Title: At3g47040 (Glycosyl hydrolase family protein), Arabidopsis thaliana

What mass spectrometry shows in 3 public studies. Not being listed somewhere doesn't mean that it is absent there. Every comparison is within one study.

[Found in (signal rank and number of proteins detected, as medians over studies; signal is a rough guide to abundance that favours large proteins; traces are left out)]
* root | #3400 of 7100 (2 studies, 3100 to 3800)

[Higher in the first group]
* Arabidopsis thaliana plants; nitrogen starvation vs control with nitrogen, in atg5 knockout: 2.4× (n=4)
* Arabidopsis thaliana plants; nitrogen starvation vs control with nitrogen, in atg8 nine-gene mutant: 4× (n=4)